## CGTb (Glycosyltransferase), Oryza sativa

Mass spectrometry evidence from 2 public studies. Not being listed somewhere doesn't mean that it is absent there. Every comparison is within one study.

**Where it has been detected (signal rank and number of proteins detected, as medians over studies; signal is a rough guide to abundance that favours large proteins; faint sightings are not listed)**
shoot (Oryza sativa with Rhizoctonia solani): #210 of 4300 (1 study)
shoot: #230 of 4300 (1 study)
leaf (Oryza sativa with Schizotetranychus oryzae): #200 of 510 (1 study)

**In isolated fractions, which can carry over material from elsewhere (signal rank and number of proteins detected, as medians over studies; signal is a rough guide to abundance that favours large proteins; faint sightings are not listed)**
shoot, extracellular vesicles: #510 of 3900 (1 study)
shoot, extracellular vesicles (Oryza sativa with Rhizoctonia solani): #520 of 3300 (1 study)